**PDCL (Phosducin like) in Sus scrofa**

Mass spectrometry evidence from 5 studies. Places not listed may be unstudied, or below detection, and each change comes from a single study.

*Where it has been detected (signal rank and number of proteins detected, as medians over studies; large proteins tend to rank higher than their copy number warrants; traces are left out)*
  pancreatic ductal organoids | #3200 of 8300 (1 study)
  pituitary gland | #3300 of 6400 (1 study)
  pancreas | #3300 of 6000 (1 study)
  lung | #3100 of 4600 (1 study)
  caudate nucleus | #3300 of 5100 (1 study)